**Sorbose**

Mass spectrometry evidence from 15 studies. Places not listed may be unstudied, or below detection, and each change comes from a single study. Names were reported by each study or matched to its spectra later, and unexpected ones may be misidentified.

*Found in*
blood serum (Mus musculus): 2 studies
leaf (Brassica nigra): 1 study
cultured cells (Escherichia coli): 1 study
blood plasma (Homo sapiens): 1 study
intestinal lumen (Homo sapiens): 1 study
stool (Homo sapiens): 1 study
HEK293T cells (Homo sapiens): 1 study
pupa (Megachile rotundata): 1 study
brain (Mesocricetus auratus): 1 study
kidney (Mus musculus): 1 study
hippocampus (Mus musculus): 1 study
hypothalamus (Mus musculus): 1 study
medulla (Mus musculus): 1 study
midbrain (Mus musculus): 1 study
olfactory bulb (Mus musculus): 1 study
pons (Mus musculus): 1 study
thalamus (Mus musculus): 1 study
basal ganglia (Mus musculus): 1 study
cerebrospinal fluid (Mus musculus): 1 study
heart ventricle (Mus musculus): 1 study
skeletal muscle (Mus musculus): 1 study
subcutaneous adipose tissue (Mus musculus): 1 study
cultured cells (Saccharomyces cerevisiae): 1 study

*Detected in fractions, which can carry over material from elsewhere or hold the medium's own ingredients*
cultured cells, culture medium (Eggerthella lenta): 1 study

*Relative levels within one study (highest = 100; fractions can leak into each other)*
Mus musculus: hippocampus 100, midbrain 93, hypothalamus 81, cerebellum 78, down to cerebral cortex 30

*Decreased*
human HEK293 cells; TRAP1 knockout vs wild type, both DMSO-treated: 1.5× (n=3)
leaves of 4-week-old Brassica nigra plants; methyl jasmonate vs mock-sprayed control: 2.2× (n=10)
leaves of 4-week-old Brassica nigra plants; Pieris brassicae caterpillar herbivory vs no herbivory: 1.7× (n=10)